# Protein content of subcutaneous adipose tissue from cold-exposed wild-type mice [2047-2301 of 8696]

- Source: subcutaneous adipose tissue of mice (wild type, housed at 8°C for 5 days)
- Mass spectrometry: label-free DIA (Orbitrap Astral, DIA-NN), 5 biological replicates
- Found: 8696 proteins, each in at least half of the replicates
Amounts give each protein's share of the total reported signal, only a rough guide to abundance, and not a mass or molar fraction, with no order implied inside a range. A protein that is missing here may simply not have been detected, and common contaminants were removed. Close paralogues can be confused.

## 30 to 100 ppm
gene,accession,protein
Aass,Q99K67,"Alpha-aminoadipic semialdehyde synthase, mitochondrial"
Abhd6,Q8R2Y0,Monoacylglycerol lipase ABHD6
Abi1,Q8CBW3,Abl interactor 1
Acp2,P24638,Lysosomal acid phosphatase
Adss2,P46664,Adenylosuccinate synthetase isozyme 2
Afm,O89020,Afamin
Agpat1,O35083,1-acyl-sn-glycerol-3-phosphate acyltransferase alpha
Aip,O08915,AH receptor-interacting protein
Akr1c13,Q8VC28,Aldo-keto reductase family 1 member C13
Aldh8a1,Q8BH00,2-aminomuconic semialdehyde dehydrogenase
Amt,Q8CFA2,"Aminomethyltransferase, mitochondrial"
Ano6,Q6P9J9,Anoctamin-6
Aplp2,Q06335,Amyloid beta precursor like protein 2
Apoa2,P09813,Apolipoprotein A-II
Apob,E9Q414,Apolipoprotein B-100
Arf1/Arf3,P84078,ADP-ribosylation factor 1
Arfgap3,Q9D8S3,ADP-ribosylation factor GTPase-activating protein 3
Arfgef2,A2A5R2,Brefeldin A-inhibited guanine nucleotide-exchange protein 2
Arhgef1,Q61210,Rho guanine nucleotide exchange factor 1
Armc10,Q9D0L7,Armadillo repeat-containing protein 10
Arsa,P50428,Arylsulfatase A
Aspscr1,Q8VBT9,Tether containing UBX domain for GLUT4
Asrgl1,Q8C0M9,Isoaspartyl peptidase/L-asparaginase
Atp6v0a1,Q9Z1G4,V-type proton ATPase 116 kDa subunit a 1
Atxn10,P28658,Ataxin-10
Aup1,P70295,Lipid droplet-regulating VLDL assembly factor AUP1
Bche,Q03311,Cholinesterase
Bin1,O08539,Myc box-dependent-interacting protein 1
Bscl2,Q9Z2E9,Seipin
C5,P06684,Complement C5
Cab39l,Q9DB16,Calcium-binding protein 39-like
Casp1,P29452,Caspase-1
Casp8,O89110,Caspase-8
Cd200,O54901,OX-2 membrane glycoprotein
Cd2ap,Q9JLQ0,CD2-associated protein
Cd55,Q61475,"Complement decay-accelerating factor, GPI-anchored"
Cdk14,O35495,Cyclin-dependent kinase 14
Ces3a,Q63880,Carboxylesterase 3A
Cidec,P56198,Lipid transferase CIDEC
Cisd3,B1AR13,"CDGSH iron-sulfur domain-containing protein 3, mitochondrial"
Clint1,Q99KN9,Clathrin interactor 1
Clpp,O88696,"ATP-dependent Clp protease proteolytic subunit, mitochondrial"
Clpx,Q9JHS4,"ATP-dependent clpX-like chaperone, mitochondrial"
Cmklr1,P97468,Chemerin-like receptor 1
Cnbp,P53996,CCHC-type zinc finger nucleic acid binding protein
Cnot1,Q6ZQ08,CCR4-NOT transcription complex subunit 1
Cobll1,Q3UMF0,Cordon-bleu protein-like 1
Cog1,Q9Z160,Conserved oligomeric Golgi complex subunit 1
Copg2,Q9QXK3,Coatomer subunit gamma-2
Copz1,P61924,Coatomer subunit zeta-1
Cox7a2,P48771,"Cytochrome c oxidase subunit 7A2, mitochondrial"
Cul2,Q9D4H8,Cullin-2
Cyp2a12,P56593,Cytochrome P450 2A12
Cyp4v2,Q9DBW0,Cytochrome P450 4V2
Cyrib,Q921M7,CYFIP-related Rac1 interactor B
Dcaf8,Q8N7N5,DDB1- and CUL4-associated factor 8
Ddx17,Q501J6,Probable ATP-dependent RNA helicase DDX17
Ddx46,Q569Z5,Probable ATP-dependent RNA helicase DDX46
Dnajc11,Q5U458,DnaJ homolog subfamily C member 11
Dnajc3,Q91YW3,DnaJ homolog subfamily C member 3
Dpp4,P28843,Dipeptidyl peptidase 4
Efhd2,Q9D8Y0,EF-hand domain-containing protein D2
Eif3j1/Eif3j2,Q3UGC7,Eukaryotic translation initiation factor 3 subunit J-A
Epb41,P48193,Protein 4.1
Eps15l1,Q60902,Epidermal growth factor receptor substrate 15-like 1
Esam,Q925F2,Endothelial cell-selective adhesion molecule
Exoc1,Q8R3S6,Exocyst complex component 1
Exoc3,Q6KAR6,Exocyst complex component 3
Exoc7,O35250,Exocyst complex component 7
F11r,O88792,Junctional adhesion molecule A
FAM120A,Q6A0A9,Constitutive coactivator of PPAR-gamma-like protein 1
Fam98a,Q3TJZ6,Protein FAM98A
Farsa,Q8C0C7,Phenylalanine--tRNA ligase alpha subunit
Fggy,A2AJL3,FGGY carbohydrate kinase domain-containing protein
Flii,Q9JJ28,Protein flightless-1 homolog
Fmr1,P35922,Fragile X messenger ribonucleoprotein 1
Fubp1,Q91WJ8,Far upstream element-binding protein 1
G3bp1,P97855,Ras GTPase-activating protein-binding protein 1
Gclc,P97494,Glutamate--cysteine ligase catalytic subunit
Gfm1,Q8K0D5,"Elongation factor G, mitochondrial"
Ghitm,Q91VC9,Growth hormone-inducible transmembrane protein
Git1,Q68FF6,ARF GTPase-activating protein GIT1
Gls,D3Z7P3,"Glutaminase kidney isoform, mitochondrial"
Gmds,Q8K0C9,"GDP-mannose 4,6 dehydratase"
Gnpda2,Q9CRC9,Glucosamine-6-phosphate deaminase 2
Gosr1,O88630,Golgi SNAP receptor complex member 1
Gpc4,P51655,Glypican-4
Gpt2,Q8BGT5,Alanine aminotransferase 2
Hacd3,Q8K2C9,Very-long-chain (3R)-3-hydroxyacyl-CoA dehydratase 3
Hexa,P29416,Beta-hexosaminidase subunit alpha
Hgs,Q99LI8,Hepatocyte growth factor-regulated tyrosine kinase substrate
Hnrnpll,Q921F4,Heterogeneous nuclear ribonucleoprotein L-like
Iars1,Q8BU30,"Isoleucine--tRNA ligase, cytoplasmic"
Ikbkb,O88351,Inhibitor of nuclear factor kappa-B kinase subunit beta
Ilf2,Q9CXY6,Interleukin enhancer-binding factor 2
Inppl1,Q6P549,"Phosphatidylinositol 3,4,5-trisphosphate 5-phosphatase 2"
Ints3,Q7TPD0,Integrator complex subunit 3
Iqgap2,Q3UQ44,Ras GTPase-activating-like protein IQGAP2
Irgm1,Q60766,Immunity-related GTPase family M protein 1
Itfg1,Q99KW9,T-cell immunomodulatory protein
Itgb2,P11835,Integrin beta-2
Jag1,Q9QXX0,Protein jagged-1
Kank3,Q9Z1P7,KN motif and ankyrin repeat domain-containing protein 3
Khdrbs1,Q60749,"KH domain-containing, RNA-binding, signal transduction-associated protein 1"
Klhdc7a,A2APT9,Kelch domain-containing protein 7A
Klkb1,P26262,Plasma kallikrein
Ktn1,Q61595,Kinectin
Letmd1,Q924L1,LETM1 domain-containing protein 1
Lman2l,P59481,VIP36-like protein
Lsm4,Q9QXA5,U6 snRNA-associated Sm-like protein LSm4
Lxn,P70202,Latexin
Lztfl1,Q9JHQ5,Leucine zipper transcription factor-like protein 1
Man2a1,P27046,Alpha-mannosidase 2
Map2k2,Q63932,Dual specificity mitogen-activated protein kinase kinase 2
Mblac2,Q8BL86,Acyl-coenzyme A thioesterase MBLAC2
Mfap4,Q9D1H9,Microfibril-associated glycoprotein 4
Mfap5,Q9QZJ6,Microfibrillar-associated protein 5
Micos13,Q8R404,MICOS complex subunit MIC13
Mogs,Q80UM7,Mannosyl-oligosaccharide glucosidase
Mst1r,Q62190,Macrophage-stimulating protein receptor
Mup1,P11588,Major urinary protein 1
Mvk,Q9R008,Mevalonate kinase
Mylk2,Q8VCR8,"Myosin light chain kinase 2, skeletal/cardiac muscle"
Napg,Q9CWZ7,Gamma-soluble NSF attachment protein
Ncstn,P57716,Nicastrin
Nfib,P97863,Nuclear factor 1 B-type
Nfkb1,P25799,Nuclear factor NF-kappa-B p105 subunit
Nos3,P70313,Nitric oxide synthase 3
Npl,Q9DCJ9,N-acetylneuraminate lyase
Nt5c,Q9JM14,"5'(3')-deoxyribonucleotidase, cytosolic type"
Nup133,Q8R0G9,Nuclear pore complex protein Nup133
Nup160,Q9Z0W3,Nuclear pore complex protein Nup160
Nup188,Q6ZQH8,Nucleoporin NUP188
Ostc,Q78XF5,Oligosaccharyltransferase complex subunit OSTC
P01660,P01660,Ig kappa chain V-III region PC 3741/TEPC 111
Pdcl3,Q8BVF2,Phosducin-like protein 3
Pdlim7,Q3TJD7,PDZ and LIM domain protein 7
Pigt,Q8BXQ2,GPI-anchor transamidase component PIGT
Pkn1,P70268,Serine/threonine-protein kinase N1
Pla2g15,Q8VEB4,Lysosomal phospholipase A and acyltransferase
Plin2,P43883,Perilipin-2
Plxdc2,Q9DC11,Plexin domain-containing protein 2
Podn,Q7TQ62,Podocan
Polr2h,Q923G2,"DNA-directed RNA polymerases I, II, and III subunit RPABC3"
Ppm1b,P36993,Protein phosphatase 1B
Ppp5c,Q60676,Serine/threonine-protein phosphatase 5
Prkar1a,Q9DBC7,cAMP-dependent protein kinase type I-alpha regulatory subunit
Prkar2a,P12367,cAMP-dependent protein kinase type II-alpha regulatory subunit
Psph,Q99LS3,Phosphoserine phosphatase
Ptcd2,Q8R3K3,"Pentatricopeptide repeat-containing protein 2, mitochondrial"
Ptpn12,P35831,Tyrosine-protein phosphatase non-receptor type 12
Pxdn,Q3UQ28,Peroxidasin homolog
Rap2c,Q8BU31,Ras-related protein Rap-2c
Rasa3,Q60790,Ras GTPase-activating protein 3
Rhot1,Q8BG51,Mitochondrial Rho GTPase 1
Rida,P52760,2-iminobutanoate/2-iminopropanoate deaminase
Rnase4,Q9JJH1,Ribonuclease 4
Rp2,Q9EPK2,Protein XRP2
Rpl10,Q6ZWV3,Large ribosomal subunit protein uL16
Rps6ka5,Q8C050,Ribosomal protein S6 kinase alpha-5
Rufy1,Q8BIJ7,RUN and FYVE domain-containing protein 1
Ruvbl1,P60122,RuvB-like 1
Scfd2,Q8BTY8,Sec1 family domain-containing protein 2
Septin10,Q8C650,Septin-10
Septin4,P28661,Septin-4
Serhl,Q9EPB5,Serine hydrolase-like protein
Setd3,Q91WC0,Actin-histidine N-methyltransferase
Setd7,Q8VHL1,Histone-lysine N-methyltransferase SETD7
Sf3b1,Q99NB9,Splicing factor 3B subunit 1
Sidt2,Q8CIF6,SID1 transmembrane family member 2
Smap1,Q91VZ6,Stromal membrane-associated protein 1
Smpd2,O70572,Sphingomyelin phosphodiesterase 2
Smpd4,Q6ZPR5,Sphingomyelin phosphodiesterase 4
Snrpf,P62307,Small nuclear ribonucleoprotein F
Spag9,Q58A65,C-Jun-amino-terminal kinase-interacting protein 4
Specc1l,Q2KN98,Cytospin-A
Ssb,P32067,Lupus La protein homolog
Stat5a,P42230,Signal transducer and activator of transcription 5A
Strn,O55106,Striatin
Strn3,Q9ERG2,Striatin-3
Surf1,P09925,Surfeit locus protein 1
Taco1,Q8K0Z7,Translational activator of cytochrome c oxidase 1
Tap1,P21958,Antigen peptide transporter 1
Tax1bp3,Q9DBG9,Tax1-binding protein 3
Thop1,Q8C1A5,Thimet oligopeptidase
Tm9sf2,P58021,Transmembrane 9 superfamily member 2
Tmbim6,Q9D2C7,Bax inhibitor 1
Tmem120b,Q3TA38,Transmembrane protein 120B
Tmem65,Q4VAE3,Transmembrane protein 65
Tmx1,Q8VBT0,Thioredoxin-related transmembrane protein 1
Tom1l2,Q5SRX1,TOM1-like protein 2
Tpm1,P58771,Tropomyosin alpha-1 chain
Trappc13,Q3TIR1,Trafficking protein particle complex subunit 13
Trmt1,Q3TX08,tRNA (guanine(26)-N(2))-dimethyltransferase
Tsg101,Q61187,Tumor susceptibility gene 101 protein
Ttll12,Q3UDE2,Tubulin--tyrosine ligase-like protein 12
Ttr,P07309,Transthyretin
Twf2,Q9Z0P5,Twinfilin-2
Txndc17,Q9CQM5,Thioredoxin domain-containing protein 17
Uba3,Q8C878,NEDD8-activating enzyme E1 catalytic subunit
Uck1,P52623,Uridine-cytidine kinase 1
Urod,P70697,Uroporphyrinogen decarboxylase
Use1,Q9CQ56,Vesicle transport protein USE1
Usp25,P57080,Ubiquitin carboxyl-terminal hydrolase 25
Vasp,P70460,Vasodilator-stimulated phosphoprotein
Vps18,Q8R307,Vacuolar protein sorting-associated protein 18 homolog
Vti1b,O88384,Vesicle transport through interaction with t-SNAREs homolog 1B
Wdfy3,Q6VNB8,WD repeat and FYVE domain-containing protein 3

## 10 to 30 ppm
gene,accession,description
Abca1,P41233,Phospholipid-transporting ATPase ABCA1
Abhd11,Q8K4F5,sn-1-specific diacylglycerol lipase ABHD11
Arglu1,Q3UL36,Arginine and glutamate-rich protein 1
Arxes1/Arxes2,C0HK79,Adipocyte-related X-chromosome expressed sequence 1
Cars1,Q9ER72,"Cysteine--tRNA ligase, cytoplasmic"
Cbx3,P23198,Chromobox protein homolog 3
Cd14,P10810,Monocyte differentiation antigen CD14
Cdv3,Q4VAA2,Protein CDV3
Cltb,Q6IRU5,Clathrin light chain B
Csk,P41241,Tyrosine-protein kinase CSK
Cyp2d26,Q8CIM7,Cytochrome P450 2D26
Enpp4,Q8BTJ4,Bis(5'-adenosyl)-triphosphatase enpp4
F12,Q80YC5,Coagulation factor XII
Fam114a1,Q9D281,Protein Noxp20
Fyco1,Q8VDC1,FYVE and coiled-coil domain-containing protein 1
Grb2,Q60631,Growth factor receptor-bound protein 2
Hectd3,Q3U487,E3 ubiquitin-protein ligase HECTD3
Hspa1b,P17879,Heat shock 70 kDa protein 1B
Icam2,P35330,Intercellular adhesion molecule 2
Impdh2,P24547,Inosine-5'-monophosphate dehydrogenase 2
Inpp5a,Q7TNC9,Inositol polyphosphate-5-phosphatase A
Khdrbs3,Q9R226,"KH domain-containing, RNA-binding, signal transduction-associated protein 3"
Krt19,P19001,"Keratin, type I cytoskeletal 19"
Lsm6,P62313,U6 snRNA-associated Sm-like protein LSm6
Mrpl37,Q921S7,Large ribosomal subunit protein mL37
Mtdh,Q80WJ7,Protein LYRIC
Naalad2,Q9CZR2,N-acetylated-alpha-linked acidic dipeptidase 2
Nf1,Q04690,Neurofibromin
Pacsin2,Q9WVE8,Protein kinase C and casein kinase substrate in neurons protein 2
Paqr9,Q6TCG2,Membrane progesterone receptor epsilon
Parp14,Q2EMV9,Protein mono-ADP-ribosyltransferase PARP14
Prcp,Q7TMR0,Lysosomal Pro-X carboxypeptidase
Ptpn9,O35239,Tyrosine-protein phosphatase non-receptor type 9
Slk,O54988,STE20-like serine/threonine-protein kinase
Smpdl3a,P70158,Cyclic GMP-AMP phosphodiesterase SMPDL3A
Srsf5,O35326,Serine/arginine-rich splicing factor 5
Steap3,Q8CI59,Metalloreductase STEAP3
Thumpd3,P97770,tRNA (guanine(6)-N(2))-methyltransferase THUMP3
Tmc4,Q7TQ65,Voltage-gated chloride channel TMC4
Tmem135,Q9CYV5,Transmembrane protein 135
Trappc11,B2RXC1,Trafficking protein particle complex subunit 11
Uap1,Q91YN5,UDP-N-acetylhexosamine pyrophosphorylase
Ube2i,P63280,SUMO-conjugating enzyme UBC9
Ube2z,Q3UE37,Ubiquitin-conjugating enzyme E2 Z
Wdr13,Q91V09,WD repeat-containing protein 13
Xaf1,Q5NBU8,XIAP-associated factor 1
Ybx1,P62960,Y-box-binding protein 1